Title: Protein abundance in human K562 chronic myeloid leukemia cells (1 to 343 of 5845)

K562 is a human chronic myeloid leukemia line in blast crisis, with erythroleukemia-like features, grown in suspension. Cells were cultured in DMEM with fetal bovine serum, collected and lysed whole in hot SDS buffer, then analysed by label-free shotgun proteomics in a comparison of eleven human cell lines.

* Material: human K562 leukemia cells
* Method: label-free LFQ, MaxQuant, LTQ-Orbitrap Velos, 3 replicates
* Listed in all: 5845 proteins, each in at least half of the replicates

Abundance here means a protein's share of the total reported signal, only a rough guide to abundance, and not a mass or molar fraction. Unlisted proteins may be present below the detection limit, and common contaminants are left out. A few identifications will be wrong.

1. FASN – Fatty acid synthase [P49327]: 7000 ppm
2. HSP90AB1/HSP90AB3P – Heat shock protein HSP 90-beta [P08238]: 6700 ppm
3. CLTC – Clathrin heavy chain 1 [Q00610]: 4200 ppm
4. TCP1 – T-complex protein 1 subunit alpha [P17987]: 4200 ppm
5. HSPA8 – Heat shock cognate 71 kDa protein [P11142]: 3700 ppm
6. CCT3 – T-complex protein 1 subunit gamma [P49368]: 3600 ppm
7. SYNCRIP – Heterogeneous nuclear ribonucleoprotein Q [O60506]: 3600 ppm
8. SSB – Lupus La protein [P05455]: 3500 ppm
9. HNRNPU – Heterogeneous nuclear ribonucleoprotein U [Q00839]: 3500 ppm
10. NCL – Nucleolin [P19338]: 3300 ppm
11. HNRNPH1 – Heterogeneous nuclear ribonucleoprotein H [P31943]: 3200 ppm
12. CCT5 – T-complex protein 1 subunit epsilon [P48643]: 3100 ppm
13. HSP90AA1 – Heat shock protein HSP 90-alpha [P07900]: 3100 ppm
14. RPL30 – Large ribosomal subunit protein eL30 [P62888]: 3000 ppm
15. HSPA5 – Endoplasmic reticulum chaperone BiP [P11021]: 2900 ppm
16. ALDOA – Fructose-bisphosphate aldolase A [P04075]: 2800 ppm
17. DYNC1H1 – Cytoplasmic dynein 1 heavy chain 1 [Q14204]: 2800 ppm
18. ATP5F1B – ATP synthase F(1) complex subunit beta, mitochondrial [P06576]: 2700 ppm
19. DDX21 – Nucleolar RNA helicase 2 [Q9NR30]: 2700 ppm
20. STIP1 – Stress-induced-phosphoprotein 1 [P31948]: 2700 ppm
21. PARP1 – Poly [ADP-ribose] polymerase 1 [P09874]: 2700 ppm
22. UBE2L3 – Ubiquitin-conjugating enzyme E2 L3 [P68036]: 2700 ppm
23. GART – Trifunctional purine biosynthetic protein adenosine-3 [P22102]: 2600 ppm
24. SNRNP200 – U5 small nuclear ribonucleoprotein 200 kDa helicase [O75643]: 2600 ppm
25. RPS27A – Ubiquitin-ribosomal protein eS31 fusion protein [P62979]: 2400 ppm
26. HSPA4 – Heat shock 70 kDa protein 4 [P34932]: 2400 ppm
27. PAICS – Bifunctional phosphoribosylaminoimidazole carboxylase/phosphoribosylaminoimidazole succinocarboxamide synthetase [P22234]: 2400 ppm
28. MATR3 – Putative uncharacterized protein MATR3 [A8MXP9]: 2400 ppm
29. EEF2 – Elongation factor 2 [P13639]: 2400 ppm
30. EEF1A1 – Elongation factor 1-alpha 1 [P68104]: 2400 ppm
31. FLNA – Filamin-A [P21333]: 2300 ppm
32. PPIA – Peptidyl-prolyl cis-trans isomerase A [P62937]: 2300 ppm
33. XRCC6 – X-ray repair cross-complementing protein 6 [P12956]: 2300 ppm
34. TUFM – Elongation factor Tu, mitochondrial [P49411]: 2200 ppm
35. HNRNPK – Heterogeneous nuclear ribonucleoprotein K [P61978]: 2200 ppm
36. SND1 – Staphylococcal nuclease domain-containing protein 1 [Q7KZF4]: 2200 ppm
37. FSCN1 – Fascin [Q16658]: 2200 ppm
38. ACTN4 – Alpha-actinin-4 [O43707]: 2200 ppm
39. HSPA9 – Stress-70 protein, mitochondrial [P38646]: 2200 ppm
40. TARS1 – Threonine--tRNA ligase 1, cytoplasmic [P26639]: 2100 ppm
41. NPM1 – Nucleophosmin [P06748]: 2100 ppm
42. RPS8 – Small ribosomal subunit protein eS8 [P62241]: 2100 ppm
43. HSPD1 – 60 kDa heat shock protein, mitochondrial [P10809]: 2000 ppm
44. HNRNPL – Heterogeneous nuclear ribonucleoprotein L [P14866]: 2000 ppm
45. PA2G4 – Proliferation-associated protein 2G4 [Q9UQ80]: 2000 ppm
46. CLIC1 – Chloride intracellular channel protein 1 [O00299]: 2000 ppm
47. PKM – Pyruvate kinase PKM [P14618]: 2000 ppm
48. CACYBP – Calcyclin-binding protein [Q9HB71]: 1900 ppm
49. AHNAK – Neuroblast differentiation-associated protein AHNAK [Q09666]: 1900 ppm
50. RPL6 – Large ribosomal subunit protein eL6 [Q02878]: 1900 ppm
51. EPRS1 – Bifunctional glutamate/proline--tRNA ligase [P07814]: 1900 ppm
52. RPL3 – Large ribosomal subunit protein uL3 [P39023]: 1900 ppm
53. LDHB – L-lactate dehydrogenase B chain [P07195]: 1800 ppm
54. RPS4X – Small ribosomal subunit protein eS4, X isoform [P62701]: 1800 ppm
55. PRKDC – DNA-dependent protein kinase catalytic subunit [P78527]: 1800 ppm
56. HNRNPA3 – Heterogeneous nuclear ribonucleoprotein A3 [P51991]: 1800 ppm
57. LRPPRC – Leucine-rich PPR motif-containing protein, mitochondrial [P42704]: 1800 ppm
58. HNRNPR – Heterogeneous nuclear ribonucleoprotein R [O43390]: 1800 ppm
59. EIF4A1 – Eukaryotic initiation factor 4A-I [P60842]: 1800 ppm
60. KPNB1 – Importin subunit beta-1 [Q14974]: 1800 ppm
61. RPL10A – Large ribosomal subunit protein uL1 [P62906]: 1700 ppm
62. GCN1 – Stalled ribosome sensor GCN1 [Q92616]: 1700 ppm
63. PRDX1 – Peroxiredoxin-1 [Q06830]: 1700 ppm
64. PRDX6 – Peroxiredoxin-6 [P30041]: 1700 ppm
65. CCT2 – T-complex protein 1 subunit beta [P78371]: 1700 ppm
66. H4C1 – Histone H4 [P62805]: 1700 ppm
67. LDHA – L-lactate dehydrogenase A chain [P00338]: 1700 ppm
68. VCP – Transitional endoplasmic reticulum ATPase [P55072]: 1700 ppm
69. PFN1 – Profilin-1 [P07737]: 1700 ppm
70. PRPF8 – Pre-mRNA-processing-splicing factor 8 [Q6P2Q9]: 1700 ppm
71. ILF3 – Interleukin enhancer-binding factor 3 [Q12906]: 1700 ppm
72. RACK1 – Small ribosomal subunit protein RACK1 [P63244]: 1700 ppm
73. TPI1 – Triosephosphate isomerase [P60174]: 1700 ppm
74. HK2 – Hexokinase-2 [P52789]: 1600 ppm
75. PEBP1 – Phosphatidylethanolamine-binding protein 1 [P30086]: 1600 ppm
76. GAPDH – Glyceraldehyde-3-phosphate dehydrogenase [P04406]: 1600 ppm
77. P4HB – Protein disulfide-isomerase [P07237]: 1600 ppm
78. HSPA1 – Heat shock 70 kDa protein 1/2 [A8K5I0]: 1600 ppm
79. CALR – Calreticulin [P27797]: 1600 ppm
80. EIF4G1 – Eukaryotic translation initiation factor 4 gamma 1 [Q04637]: 1600 ppm
81. DDX5 – Probable ATP-dependent RNA helicase DDX5 [P17844]: 1600 ppm
82. BLVRB – Flavin reductase (NADPH) [P30043]: 1600 ppm
83. MYH10 – Myosin-10 [P35580]: 1600 ppm
84. TUBB4B – Tubulin beta-4B chain [P68371]: 1600 ppm
85. GMPS – GMP synthase [glutamine-hydrolyzing] [P49915]: 1600 ppm
86. CCT8 – T-complex protein 1 subunit theta [P50990]: 1600 ppm
87. ENO1 – Alpha-enolase [P06733]: 1500 ppm
88. ACO2 – Aconitate hydratase, mitochondrial [Q99798]: 1500 ppm
89. VARS1 – Valine--tRNA ligase [P26640]: 1500 ppm
90. VDAC2 – Non-selective voltage-gated ion channel VDAC2 [P45880]: 1500 ppm
91. AARS1 – Alanine--tRNA ligase, cytoplasmic [P49588]: 1500 ppm
92. RPS3A – Small ribosomal subunit protein eS1 [P61247]: 1500 ppm
93. RBBP4 – Histone-binding protein RBBP4 [Q09028]: 1500 ppm
94. MTREX – Exosome RNA helicase MTR4 [P42285]: 1500 ppm
95. PSMD2 – 26S proteasome non-ATPase regulatory subunit 2 [Q13200]: 1500 ppm
96. PPP1CA – Serine/threonine-protein phosphatase PP1-alpha catalytic subunit [P62136]: 1500 ppm
97. SLC25A6 – ADP/ATP translocase 3 [P12236]: 1500 ppm
98. EIF3B – Eukaryotic translation initiation factor 3 subunit B [P55884]: 1400 ppm
99. RPL4 – Large ribosomal subunit protein uL4 [P36578]: 1400 ppm
100. DDB1 – DNA damage-binding protein 1 [Q16531]: 1400 ppm
101. NSUN2 – RNA cytosine C(5)-methyltransferase NSUN2 [Q08J23]: 1400 ppm
102. LMNB1 – Lamin-B1 [P20700]: 1400 ppm
103. MRTO4 – mRNA turnover protein 4 homolog [Q9UKD2]: 1400 ppm
104. RPS11 – Small ribosomal subunit protein uS17 [P62280]: 1400 ppm
105. YARS1 – Tyrosine--tRNA ligase, cytoplasmic [P54577]: 1400 ppm
106. MDH2 – Malate dehydrogenase, mitochondrial [P40926]: 1400 ppm
107. ESYT1 – Extended synaptotagmin-1 [Q9BSJ8]: 1400 ppm
108. PABPN1 – Polyadenylate-binding protein 2 [Q86U42]: 1400 ppm
109. PRPF19 – Pre-mRNA-processing factor 19 [Q9UMS4]: 1400 ppm
110. GPI – Glucose-6-phosphate isomerase [P06744]: 1400 ppm
111. MYH9 – Myosin-9 [P35579]: 1400 ppm
112. H2BC21 – Histone H2B type 2-E [Q16778]: 1400 ppm
113. PPA1 – Inorganic pyrophosphatase [Q15181]: 1300 ppm
114. RPLP2 – Large ribosomal subunit protein P2 [P05387]: 1300 ppm
115. GDI2 – Rab GDP dissociation inhibitor beta [P50395]: 1300 ppm
116. XPO1 – Exportin-1 [O14980]: 1300 ppm
117. SPTA1 – Spectrin alpha chain, erythrocytic 1 [P02549]: 1300 ppm
118. PSMD13 – 26S proteasome non-ATPase regulatory subunit 13 [Q9UNM6]: 1300 ppm
119. MCM4 – DNA replication licensing factor MCM4 [P33991]: 1300 ppm
120. PDIA3 – Protein disulfide-isomerase A3 [P30101]: 1300 ppm
121. RPSA – Small ribosomal subunit protein uS2 [P08865]: 1300 ppm
122. MCM2 – DNA replication licensing factor MCM2 [P49736]: 1300 ppm
123. CKB – Creatine kinase B-type [P12277]: 1300 ppm
124. SARS1 – Serine--tRNA ligase, cytoplasmic [P49591]: 1300 ppm
125. EIF3I – Eukaryotic translation initiation factor 3 subunit I [Q13347]: 1300 ppm
126. TRIM28 – Transcription intermediary factor 1-beta [Q13263]: 1300 ppm
127. PSMC4 – 26S proteasome regulatory subunit 6B [P43686]: 1300 ppm
128. RPS2 – Small ribosomal subunit protein uS5 [P15880]: 1300 ppm
129. HNRNPF – Heterogeneous nuclear ribonucleoprotein F [P52597]: 1300 ppm
130. DHX15 – ATP-dependent RNA helicase DHX15 [O43143]: 1300 ppm
131. H1-2 – Histone H1.2 [P16403]: 1300 ppm
132. NME2 – Nucleoside diphosphate kinase B [P22392]: 1300 ppm
133. PSMA7 – Proteasome subunit alpha type-7 [O14818]: 1300 ppm
134. PABPC1/PABPC3 – Polyadenylate-binding protein 1 [P11940]: 1200 ppm
135. VIM – Vimentin [P08670]: 1200 ppm
136. PGK1 – Phosphoglycerate kinase 1 [P00558]: 1200 ppm
137. HNRNPC – Heterogeneous nuclear ribonucleoproteins C1/C2 [P07910]: 1200 ppm
138. USP14 – Ubiquitin carboxyl-terminal hydrolase 14 [P54578]: 1200 ppm
139. HNRNPDL – Heterogeneous nuclear ribonucleoprotein D-like [O14979]: 1200 ppm
140. PCMT1 – Protein-L-isoaspartate(D-aspartate) O-methyltransferase [P22061]: 1200 ppm
141. ST13/ST13P5/ST13P4 – Hsc70-interacting protein [P50502]: 1200 ppm
142. PSMA6 – Proteasome subunit alpha type-6 [P60900]: 1200 ppm
143. PRDX2 – Peroxiredoxin-2 [P32119]: 1200 ppm
144. NAA15 – N-alpha-acetyltransferase 15, NatA auxiliary subunit [Q9BXJ9]: 1200 ppm
145. PSMD11 – 26S proteasome non-ATPase regulatory subunit 11 [O00231]: 1200 ppm
146. LARS1 – Leucine--tRNA ligase, cytoplasmic [Q9P2J5]: 1200 ppm
147. PPP2R1A – Serine/threonine-protein phosphatase 2A 65 kDa regulatory subunit A alpha isoform [P30153]: 1200 ppm
148. RPS9 – Small ribosomal subunit protein uS4 [P46781]: 1200 ppm
149. CCT6A – T-complex protein 1 subunit zeta [P40227]: 1200 ppm
150. IMPDH2 – Inosine-5'-monophosphate dehydrogenase 2 [P12268]: 1100 ppm
151. ARF1 – ADP-ribosylation factor 1 [P84077]: 1100 ppm
152. COPA – Coatomer subunit alpha [P53621]: 1100 ppm
153. EIF5A/EIF5AL1 – Eukaryotic translation initiation factor 5A-1 [P63241]: 1100 ppm
154. HNRNPA2B1 – Heterogeneous nuclear ribonucleoproteins A2/B1 [P22626]: 1100 ppm
155. AK2 – Adenylate kinase 2, mitochondrial [P54819]: 1100 ppm
156. STRAP – Serine-threonine kinase receptor-associated protein [Q9Y3F4]: 1100 ppm
157. PHB1 – Prohibitin 1 [P35232]: 1100 ppm
158. CBX3 – Chromobox protein homolog 3 [Q13185]: 1100 ppm
159. NAT10 – RNA cytidine acetyltransferase [Q9H0A0]: 1100 ppm
160. NUP214 – Nuclear pore complex protein Nup214 [P35658]: 1100 ppm
161. MCM6 – DNA replication licensing factor MCM6 [Q14566]: 1100 ppm
162. COMT – Catechol O-methyltransferase [P21964]: 1100 ppm
163. FH – Fumarate hydratase, mitochondrial [P07954]: 1100 ppm
164. HSPB1 – Heat shock protein beta-1 [P04792]: 1100 ppm
165. HMGB1/HMGB1P1 – High mobility group protein B1 [P09429]: 1100 ppm
166. PRDX3 – Thioredoxin-dependent peroxide reductase, mitochondrial [P30048]: 1100 ppm
167. ACAT2 – Acetyl-CoA acetyltransferase, cytosolic [Q9BWD1]: 1100 ppm
168. MDN1 – Midasin [Q9NU22]: 1100 ppm
169. AHSA1 – Activator of 90 kDa heat shock protein ATPase homolog 1 [O95433]: 1100 ppm
170. SERPINH1 – Serpin H1 [P50454]: 1100 ppm
171. H2AC11/H2AC18/H2AC20/… – Histone H2A type 1 [P0C0S8]: 1100 ppm
172. PDIA4 – Protein disulfide-isomerase A4 [P13667]: 1100 ppm
173. CDC5L – Cell division cycle 5-like protein [Q99459]: 1100 ppm
174. DDX17 – Probable ATP-dependent RNA helicase DDX17 [Q92841]: 1100 ppm
175. WDR1 – WD repeat-containing protein 1 [O75083]: 1100 ppm
176. CCT7 – T-complex protein 1 subunit eta [Q99832]: 1100 ppm
177. DLD – Dihydrolipoyl dehydrogenase, mitochondrial [P09622]: 1000 ppm
178. STAT5A – Signal transducer and activator of transcription 5A [P42229]: 1000 ppm
179. PRAME – Melanoma antigen preferentially expressed in tumors [P78395]: 1000 ppm
180. RPL5 – Large ribosomal subunit protein uL18 [P46777]: 1000 ppm
181. PGD – 6-phosphogluconate dehydrogenase, decarboxylating [P52209]: 1000 ppm
182. EFTUD2 – 116 kDa U5 small nuclear ribonucleoprotein component [Q15029]: 1000 ppm
183. GARS – Uncharacterized protein GARS [Q75MN1]: 1000 ppm
184. SMU1 – WD40 repeat-containing protein SMU1 [Q2TAY7]: 1000 ppm
185. ADH5 – Alcohol dehydrogenase class-3 [P11766]: 1000 ppm
186. TOP2B – DNA topoisomerase 2-beta [Q02880]: 1000 ppm
187. HEATR1 – HEAT repeat-containing protein 1 [Q9H583]: 1000 ppm
188. SERBP1 – SERPINE1 mRNA-binding protein 1 [Q8NC51]: 1000 ppm
189. TRAP1 – Heat shock protein 75 kDa, mitochondrial [Q12931]: 1000 ppm
190. EIF3A – Eukaryotic translation initiation factor 3 subunit A [Q14152]: 1000 ppm
191. MSN – Moesin [P26038]: 1000 ppm
192. ASNS – Asparagine synthetase [glutamine-hydrolyzing] [P08243]: 1000 ppm
193. DHX9 – ATP-dependent RNA helicase A [Q08211]: 990 ppm
194. GLO1 – Lactoylglutathione lyase [Q04760]: 990 ppm
195. RPL38 – Large ribosomal subunit protein eL38 [P63173]: 980 ppm
196. ABCE1 – ATP-binding cassette sub-family E member 1 [P61221]: 980 ppm
197. RPS5 – Small ribosomal subunit protein uS7 [P46782]: 980 ppm
198. HYOU1 – Hypoxia up-regulated protein 1 [Q9Y4L1]: 970 ppm
199. PFAS – Phosphoribosylformylglycinamidine synthase [O15067]: 970 ppm
200. MTHFD1 – C-1-tetrahydrofolate synthase, cytoplasmic [P11586]: 970 ppm
201. RPL23A – Large ribosomal subunit protein uL23 [P62750]: 970 ppm
202. DDX39A – ATP-dependent RNA helicase DDX39A [O00148]: 970 ppm
203. PSMD3 – 26S proteasome non-ATPase regulatory subunit 3 [O43242]: 970 ppm
204. POR – NADPH--cytochrome P450 reductase [P16435]: 960 ppm
205. RPL13A – Large ribosomal subunit protein uL13 [P40429]: 960 ppm
206. PSMC6 – 26S proteasome regulatory subunit 10B [P62333]: 950 ppm
207. ATP5F1A – ATP synthase F(1) complex subunit alpha, mitochondrial [P25705]: 950 ppm
208. EIF3C/EIF3CL – Eukaryotic translation initiation factor 3 subunit C [Q99613]: 950 ppm
209. GANAB – Neutral alpha-glucosidase AB [Q14697]: 950 ppm
210. RPN2 – Dolichyl-diphosphooligosaccharide--protein glycosyltransferase subunit 2 [P04844]: 940 ppm
211. UQCRC2 – Cytochrome b-c1 complex subunit 2, mitochondrial [P22695]: 940 ppm
212. CFL1 – Cofilin-1 [P23528]: 940 ppm
213. RBMX – RNA-binding motif protein, X chromosome [P38159]: 940 ppm
214. HNRNPM – Heterogeneous nuclear ribonucleoprotein M [P52272]: 940 ppm
215. TXN – Thioredoxin [P10599]: 930 ppm
216. HSP90B1 – Endoplasmin [P14625]: 930 ppm
217. ETF1 – Eukaryotic peptide chain release factor subunit 1 [P62495]: 930 ppm
218. GOT2 – Aspartate aminotransferase, mitochondrial [P00505]: 920 ppm
219. DNAJA1 – DnaJ homolog subfamily A member 1 [P31689]: 920 ppm
220. FKBP4 – Peptidyl-prolyl cis-trans isomerase FKBP4 [Q02790]: 920 ppm
221. CSE1L – Exportin-2 [P55060]: 910 ppm
222. TLN1 – Talin-1 [Q9Y490]: 910 ppm
223. ABCF2 – ATP-binding cassette sub-family F member 2 [Q9UG63]: 910 ppm
224. PLK1 – Serine/threonine-protein kinase PLK1 [P53350]: 910 ppm
225. SAE1 – SUMO-activating enzyme subunit 1 [Q9UBE0]: 910 ppm
226. RPS13 – Small ribosomal subunit protein uS15 [P62277]: 910 ppm
227. CANX – Calnexin [P27824]: 900 ppm
228. ANXA1 – Annexin A1 [P04083]: 900 ppm
229. HADHA – Trifunctional enzyme subunit alpha, mitochondrial [P40939]: 900 ppm
230. LCP1 – Plastin-2 [P13796]: 890 ppm
231. ACLY – ATP-citrate synthase [P53396]: 880 ppm
232. MCM3 – DNA replication licensing factor MCM3 [P25205]: 880 ppm
233. HDGF – Hepatoma-derived growth factor [P51858]: 880 ppm
234. TFRC – Transferrin receptor protein 1 [P02786]: 880 ppm
235. SNRNP40 – U5 small nuclear ribonucleoprotein 40 kDa protein [Q96DI7]: 880 ppm
236. OLA1 – Obg-like ATPase 1 [Q9NTK5]: 870 ppm
237. PDIA6 – Protein disulfide-isomerase A6 [Q15084]: 870 ppm
238. NONO – Non-POU domain-containing octamer-binding protein [Q15233]: 870 ppm
239. ANK1 – Ankyrin-1 [P16157]: 870 ppm
240. MSH2 – DNA mismatch repair protein Msh2 [P43246]: 870 ppm
241. NAMPT – Nicotinamide phosphoribosyltransferase [P43490]: 860 ppm
242. EIF5 – Eukaryotic translation initiation factor 5 [P55010]: 860 ppm
243. SFPQ – Splicing factor, proline- and glutamine-rich [P23246]: 860 ppm
244. TOP2A – DNA topoisomerase 2-alpha [P11388]: 850 ppm
245. IGF2BP1 – Insulin-like growth factor 2 mRNA-binding protein 1 [Q9NZI8]: 850 ppm
246. RAD23B – UV excision repair protein RAD23 homolog B [P54727]: 850 ppm
247. TALDO1 – Transaldolase [P37837]: 850 ppm
248. HK1 – Hexokinase-1 [P19367]: 840 ppm
249. LGALS1 – Galectin-1 [P09382]: 840 ppm
250. TPR – Nucleoprotein TPR [P12270]: 840 ppm
251. SMCHD1 – Structural maintenance of chromosomes flexible hinge domain-containing protein 1 [A6NHR9]: 830 ppm
252. TUBB8/TUBB8B – Tubulin beta-8 chain [Q3ZCM7]: 830 ppm
253. PPIL2 – RING-type E3 ubiquitin-protein ligase PPIL2 [Q13356]: 830 ppm
254. RARS1 – Arginine--tRNA ligase, cytoplasmic [P54136]: 820 ppm
255. PGAM1 – Phosphoglycerate mutase 1 [P18669]: 820 ppm
256. RTCB – RNA-splicing ligase RtcB homolog [Q9Y3I0]: 820 ppm
257. TBL3 – Transducin beta-like protein 3 [Q12788]: 820 ppm
258. CHORDC1 – Cysteine and histidine-rich domain-containing protein 1 [Q9UHD1]: 810 ppm
259. SOD1 – Superoxide dismutase [Cu-Zn] [P00441]: 810 ppm
260. XPOT – Exportin-T [O43592]: 810 ppm
261. LRRC59 – Leucine-rich repeat-containing protein 59 [Q96AG4]: 810 ppm
262. SET – Protein SET [Q01105]: 800 ppm
263. DDX1 – ATP-dependent RNA helicase DDX1 [Q92499]: 800 ppm
264. COPB1 – Coatomer subunit beta [P53618]: 800 ppm
265. NUP205 – Nuclear pore complex protein Nup205 [Q92621]: 800 ppm
266. ALDH1A2 – Retinal dehydrogenase 2 [O94788]: 790 ppm
267. EIF3F – Eukaryotic translation initiation factor 3 subunit F [O00303]: 790 ppm
268. HSPH1 – Heat shock protein 105 kDa [Q92598]: 790 ppm
269. NUDT5 – ADP-sugar pyrophosphatase [Q9UKK9]: 790 ppm
270. ECHS1 – Enoyl-CoA hydratase, mitochondrial [P30084]: 790 ppm
271. RPS6 – Small ribosomal subunit protein eS6 [P62753]: 780 ppm
272. SRSF1 – Serine/arginine-rich splicing factor 1 [Q07955]: 780 ppm
273. TKT – Transketolase [P29401]: 780 ppm
274. EEF1G – Elongation factor 1-gamma [P26641]: 780 ppm
275. GSTP1 – Glutathione S-transferase P [P09211]: 780 ppm
276. SPTB – Spectrin beta chain, erythrocytic [P11277]: 780 ppm
277. DDX3X – ATP-dependent RNA helicase DDX3X [O00571]: 770 ppm
278. ILF2 – Interleukin enhancer-binding factor 2 [Q12905]: 770 ppm
279. ECPAS – Proteasome adapter and scaffold protein ECM29 [Q5VYK3]: 770 ppm
280. NPEPPS – Puromycin-sensitive aminopeptidase [P55786]: 770 ppm
281. XPO5 – Exportin-5 [Q9HAV4]: 770 ppm
282. NOP58 – Nucleolar protein 58 [Q9Y2X3]: 770 ppm
283. RBM39 – RNA-binding protein 39 [Q14498]: 770 ppm
284. UPF1 – Regulator of nonsense transcripts 1 [Q92900]: 760 ppm
285. NUP210 – Nuclear pore membrane glycoprotein 210 [Q8TEM1]: 760 ppm
286. CAPZB – F-actin-capping protein subunit beta [P47756]: 760 ppm
287. USP15 – Ubiquitin carboxyl-terminal hydrolase 15 [Q9Y4E8]: 760 ppm
288. RAN – GTP-binding nuclear protein Ran [P62826]: 760 ppm
289. BTF3 – Transcription factor BTF3 [P20290]: 760 ppm
290. PARK7 – Parkinson disease protein 7 [Q99497]: 750 ppm
291. RPS3 – Small ribosomal subunit protein uS3 [P23396]: 750 ppm
292. HDLBP – Vigilin [Q00341]: 740 ppm
293. FN1 – Fibronectin [P02751]: 740 ppm
294. PTBP1 – Polypyrimidine tract-binding protein 1 [P26599]: 740 ppm
295. PPP2CB – Serine/threonine-protein phosphatase 2A catalytic subunit beta isoform [P62714]: 730 ppm
296. AHCY – Adenosylhomocysteinase [P23526]: 730 ppm
297. DLAT – Dihydrolipoyllysine-residue acetyltransferase component of pyruvate dehydrogenase complex, mitochondrial [P10515]: 730 ppm
298. ZNF143 – Zinc finger protein 143 [P52747]: 730 ppm
299. IARS1 – Isoleucine--tRNA ligase, cytoplasmic [P41252]: 730 ppm
300. RPS12 – Small ribosomal subunit protein eS12 [P25398]: 730 ppm
301. RPL9 – Large ribosomal subunit protein uL6 [P32969]: 730 ppm
302. EIF5B – Eukaryotic translation initiation factor 5B [O60841]: 730 ppm
303. SUB1 – Activated RNA polymerase II transcriptional coactivator p15 [P53999]: 730 ppm
304. IFT25 – Intraflagellar transport protein 25 homolog [Q9Y547]: 730 ppm
305. RANBP2 – E3 SUMO-protein ligase RanBP2 [P49792]: 730 ppm
306. PSMA5 – Proteasome subunit alpha type-5 [P28066]: 730 ppm
307. CRKL – Crk-like protein [P46109]: 730 ppm
308. RPS28 – Small ribosomal subunit protein eS28 [P62857]: 720 ppm
309. DDOST – Dolichyl-diphosphooligosaccharide--protein glycosyltransferase 48 kDa subunit [P39656]: 720 ppm
310. ATP2A2 – Sarcoplasmic/endoplasmic reticulum calcium ATPase 2 [P16615]: 720 ppm
311. RUVBL1 – RuvB-like 1 [Q9Y265]: 720 ppm
312. RPL27 – Large ribosomal subunit protein eL27 [P61353]: 720 ppm
313. IQGAP2 – Ras GTPase-activating-like protein IQGAP2 [Q13576]: 720 ppm
314. VRK1 – Serine/threonine-protein kinase VRK1 [Q99986]: 720 ppm
315. MKI67 – Proliferation marker protein Ki-67 [P46013]: 720 ppm
316. SF3B1 – Splicing factor 3B subunit 1 [O75533]: 720 ppm
317. ATIC – Bifunctional purine biosynthesis protein ATIC [P31939]: 720 ppm
318. PRMT1 – Protein arginine N-methyltransferase 1 [Q99873]: 720 ppm
319. TMSB4X – Thymosin beta-4 [P62328]: 710 ppm, seen in 2 of 3
320. RPN1 – Dolichyl-diphosphooligosaccharide--protein glycosyltransferase subunit 1 [P04843]: 710 ppm
321. IQGAP1 – Ras GTPase-activating-like protein IQGAP1 [P46940]: 710 ppm
322. IPO5 – Importin-5 [O00410]: 710 ppm
323. HDAC1 – Histone deacetylase 1 [Q13547]: 710 ppm
324. PSMA4 – Proteasome subunit alpha type-4 [P25789]: 700 ppm
325. LARP1 – La-related protein 1 [Q6PKG0]: 700 ppm
326. HNRNPA1 – Heterogeneous nuclear ribonucleoprotein A1 [P09651]: 700 ppm
327. FARSA – Phenylalanine--tRNA ligase alpha subunit [Q9Y285]: 700 ppm
328. UBA1 – Ubiquitin-like modifier-activating enzyme 1 [P22314]: 700 ppm
329. FLNB – Filamin-B [O75369]: 690 ppm
330. MAT2A – S-adenosylmethionine synthase isoform type-2 [P31153]: 690 ppm
331. RPL22 – Large ribosomal subunit protein eL22 [P35268]: 690 ppm
332. RPLP0/RPLP0P6 – Large ribosomal subunit protein uL10 [P05388]: 690 ppm
333. NOP56 – Nucleolar protein 56 [O00567]: 680 ppm
334. CALM – cDNA FLJ75174, highly similar to Homo sapiens calmodulin 1 (phosphorylase kinase, delta), mRNA [B4DJ51]: 680 ppm
335. PHB2 – Prohibitin-2 [Q99623]: 680 ppm
336. LAP3 – Cytosol aminopeptidase [P28838]: 680 ppm
337. PSMD5 – 26S proteasome non-ATPase regulatory subunit 5 [Q16401]: 680 ppm
338. ESD – S-formylglutathione hydrolase [P10768]: 680 ppm
339. RUVBL2 – RuvB-like 2 [Q9Y230]: 680 ppm
340. YWHAE – 14-3-3 protein epsilon [P62258]: 680 ppm
341. MAPK1 – Mitogen-activated protein kinase 1 [P28482]: 680 ppm
342. CD2AP – CD2-associated protein [Q9Y5K6]: 670 ppm
343. G6PD – Glucose-6-phosphate 1-dehydrogenase [P11413]: 670 ppm

Proteins of growth and biosynthesis dominate, including chaperonin subunits, hnRNPs, nucleolar proteins and the purine synthesis enzymes GART and PAICS. Fatty acid synthase ranks first.